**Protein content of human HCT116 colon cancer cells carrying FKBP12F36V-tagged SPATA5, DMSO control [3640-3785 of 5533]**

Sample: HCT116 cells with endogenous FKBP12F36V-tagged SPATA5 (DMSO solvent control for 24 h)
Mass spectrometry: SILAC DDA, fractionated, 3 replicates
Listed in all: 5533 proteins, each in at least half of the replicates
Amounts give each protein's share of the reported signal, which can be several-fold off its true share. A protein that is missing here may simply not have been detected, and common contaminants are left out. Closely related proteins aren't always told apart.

Rank	Gene	Protein name	Share (ppm)
3640	SLC25A19	Mitochondrial thiamine pyrophosphate carrier	11
3641	DDX55	ATP-dependent RNA helicase DDX55	11
3642	METTL14	N(6)-adenosine-methyltransferase non-catalytic subunit METTL14	11
3643	ACTR10	Actin-related protein 10	11
3644	SP1	Transcription factor Sp1	11
3645	B2M	Beta-2-microglobulin	11
3646	CASP3	Caspase-3	11
3647	KIF1C	Kinesin-like protein KIF1C	11
3648	LYRM4	LYR motif-containing protein 4	11
3649	QSOX2	Sulfhydryl oxidase 2	11
3650	ZCCHC8	Zinc finger CCHC domain-containing protein 8	11
3651	OAS3	2'-5'-oligoadenylate synthase 3	11
3652	C1orf52	UPF0690 protein C1orf52	11
3653	KHDC4	KH homology domain-containing protein 4	11
3654	ARMCX3	Armadillo repeat-containing X-linked protein 3	11
3655	CNOT2	CCR4-NOT transcription complex subunit 2	11
3656	WIZ	Protein Wiz	11
3657	ANAPC2	Anaphase-promoting complex subunit 2	11
3658	COG6	Conserved oligomeric Golgi complex subunit 6	11
3659	C2orf49	Ashwin	11
3660	FRG1	Protein FRG1	11
3661	TMEM97	Sigma intracellular receptor 2	11
3662	ADGRE5	Adhesion G protein-coupled receptor E5	11
3663	PEX11B	Peroxisomal membrane protein 11B	11
3664	MRPL54	Large ribosomal subunit protein mL54	11
3665	ARFGAP3	ADP-ribosylation factor GTPase-activating protein 3	11
3666	ASH2L	Set1/Ash2 histone methyltransferase complex subunit ASH2	11
3667	MYO5A	Unconventional myosin-Va	11
3668	PRAG1	Inactive tyrosine-protein kinase PRAG1	11
3669	NUP42	Nucleoporin NUP42	11
3670	ATAD2	ATPase family AAA domain-containing protein 2	11
3671	ZNF428	Zinc finger protein 428	11
3672	ESRP2	Epithelial splicing regulatory protein 2	11
3673	HOOK3	Protein Hook homolog 3	11
3674	HMGN3	High mobility group nucleosome-binding domain-containing protein 3	11
3675	LYN	Tyrosine-protein kinase Lyn	11
3676	CMTM7	CKLF-like MARVEL transmembrane domain-containing protein 7	11
3677	EFL1	Elongation factor-like GTPase 1	11
3678	FOSL1	Fos-related antigen 1	11
3679	STRIP1	Striatin-interacting protein 1	11
3680	CGN	Cingulin	11
3681	HSP90AA4P	Putative heat shock protein HSP 90-alpha A4	11
3682	CCDC25	Coiled-coil domain-containing protein 25	11
3683	BAG4	BAG family molecular chaperone regulator 4	11
3684	EHMT2	Histone-lysine N-methyltransferase EHMT2	11
3685	TENT4B	Terminal nucleotidyltransferase 4B	11
3686	STX6	Syntaxin-6	11
3687	EI24	Etoposide-induced protein 2.4 homolog	11
3688	ZBTB7A	Zinc finger and BTB domain-containing protein 7A	11
3689	PTRH1	Peptidyl-tRNA hydrolase	11
3690	FBXL6	F-box/LRR-repeat protein 6	11
3691	CUSTOS	Protein CUSTOS	11
3692	CCDC50	Coiled-coil domain-containing protein 50	10
3693	GPX8	Probable glutathione peroxidase 8	10
3694	MRPS21	Small ribosomal subunit protein bS21m	10
3695	DNAJC10	DnaJ homolog subfamily C member 10	10
3696	ASPH	Aspartyl/asparaginyl beta-hydroxylase	10
3697	EMSY	BRCA2-interacting transcriptional repressor EMSY	10
3698	AP1S1	AP-1 complex subunit sigma-1A	10
3699	RABGAP1	Rab GTPase-activating protein 1	10
3700	WDR70	WD repeat-containing protein 70	10
3701	TMED8	Protein TMED8	10
3702	RNASEH2A	Ribonuclease H2 subunit A	10
3703	POLE	DNA polymerase epsilon catalytic subunit A	10
3704	TOR1B	Torsin-1B	10
3705	TPMT	Thiopurine S-methyltransferase	10
3706	PLCG1	1-phosphatidylinositol 4,5-bisphosphate phosphodiesterase gamma-1	10
3707	BAD	Bcl2-associated agonist of cell death	10
3708	TP53I11	Tumor protein p53-inducible protein 11	10
3709	MTIF2	Translation initiation factor IF-2, mitochondrial	10
3710	MTCH1	Mitochondrial carrier homolog 1	10
3711	STXBP3	Syntaxin-binding protein 3	10
3712	CIAO2A	Cytosolic iron-sulfur assembly component 2A	10
3713	PANK4	4'-phosphopantetheine phosphatase	10
3714	EPN1	Epsin-1	10
3715	SCARB2	Lysosome membrane protein 2	10
3716	CBLL1	E3 ubiquitin-protein ligase Hakai	10
3717	PROSER2	Proline and serine-rich protein 2	10
3718	CCNDBP1	Cyclin-D1-binding protein 1	10
3719	OSBPL10	Oxysterol-binding protein-related protein 10	10
3720	INTS13	Integrator complex subunit 13	10
3721	ARHGAP10	Rho GTPase-activating protein 10	10
3722	USP16	Ubiquitin carboxyl-terminal hydrolase 16	10
3723	MVK	Mevalonate kinase	10
3724	TLK2	Serine/threonine-protein kinase tousled-like 2	10
3725	NUDT15	Nucleotide triphosphate diphosphatase NUDT15	10
3726	NDUFV3	NADH dehydrogenase [ubiquinone] flavoprotein 3, mitochondrial	10
3727	MPP7	MAGUK p55 subfamily member 7	10
3728	UQCR10	Cytochrome b-c1 complex subunit 9	10
3729	SMG9	Nonsense-mediated mRNA decay factor SMG9	10
3730	RNASEH2C	Ribonuclease H2 subunit C	10
3731	NSUN4	5-cytosine rRNA methyltransferase NSUN4	10
3732	ERBB2	Receptor tyrosine-protein kinase erbB-2	10
3733	CEPT1	Choline/ethanolaminephosphotransferase 1	10
3734	ZNF512	Zinc finger protein 512	10
3735	GFER	FAD-linked sulfhydryl oxidase ALR	10
3736	MPHOSPH6	M-phase phosphoprotein 6	10
3737	FAM32A	Protein FAM32A	10
3738	ERGIC3	Endoplasmic reticulum-Golgi intermediate compartment protein 3	10
3739	VPS52	Vacuolar protein sorting-associated protein 52 homolog	10
3740	ALKBH1	Nucleic acid dioxygenase ALKBH1	10
3741	COG7	Conserved oligomeric Golgi complex subunit 7	10
3742	RTCA	RNA 3'-terminal phosphate cyclase	10
3743	GLB1	Beta-galactosidase	10
3744	LAMTOR4	Ragulator complex protein LAMTOR4	10
3745	ZMAT2	Zinc finger matrin-type protein 2	10
3746	PACS1	Phosphofurin acidic cluster sorting protein 1	9.9
3747	ACSS2	Acetyl-coenzyme A synthetase, cytoplasmic	9.9
3748	HID1	Protein HID1	9.9
3749	BUD13	BUD13 homolog	9.9
3750	CAMK2G	Calcium/calmodulin-dependent protein kinase type II subunit gamma	9.9
3751	DMAP1	DNA methyltransferase 1-associated protein 1	9.8
3752	PCCB	Propionyl-CoA carboxylase beta chain, mitochondrial	9.8
3753	STK26	Serine/threonine-protein kinase 26	9.8
3754	LY6D	Lymphocyte antigen 6D	9.7
3755	TMEM30A	Cell cycle control protein 50A	9.7
3756	NIPBL	Nipped-B-like protein	9.7
3757	BCL10	B-cell lymphoma/leukemia 10	9.7
3758	SCAF11	Protein SCAF11	9.7
3759	PREPL	Prolyl endopeptidase-like	9.7
3760	BPTF	Nucleosome-remodeling factor subunit BPTF	9.7
3761	VPS18	Vacuolar protein sorting-associated protein 18 homolog	9.7
3762	ZNF316	Zinc finger protein 316	9.7
3763	HSPE1-MOB4	10 kDa heat shock protein, mitochondrial	9.6
3764	SP3	Transcription factor Sp3	9.6
3765	FTSJ1	tRNA (cytidine(32)/guanosine(34)-2'-O)-methyltransferase	9.6
3766	SARG	Specifically androgen-regulated gene protein	9.6
3767	FUCA2	Plasma alpha-L-fucosidase	9.6
3768	DAXX	Death domain-associated protein 6	9.5
3769	CST3	Cystatin-C	9.5
3770	TRMT6	tRNA (adenine(58)-N(1))-methyltransferase non-catalytic subunit TRM6	9.5
3771	ACTR5	Actin-related protein 5	9.5
3772	SS18	Protein SSXT	9.5
3773	KDSR	3-ketodihydrosphingosine reductase	9.5
3774	CHMP6	Charged multivesicular body protein 6	9.5
3775	JAGN1	Protein jagunal homolog 1	9.5
3776	NAA35	N-alpha-acetyltransferase 35, NatC auxiliary subunit	9.5
3777	EXOC8	Exocyst complex component 8	9.5
3778	EGLN1	Egl nine homolog 1	9.5
3779	CCZ1B/CCZ1	Vacuolar fusion protein CCZ1 homolog B	9.5
3780	UHRF2	E3 ubiquitin-protein ligase UHRF2	9.5
3781	DPCD	Protein DPCD	9.5
3782	CARD19	Caspase recruitment domain-containing protein 19	9.4
3783	RRP8	Ribosomal RNA-processing protein 8	9.4
3784	METTL5	rRNA N(6)-adenosine-methyltransferase METTL5	9.4
3785	RABL6	Rab-like protein 6	9.4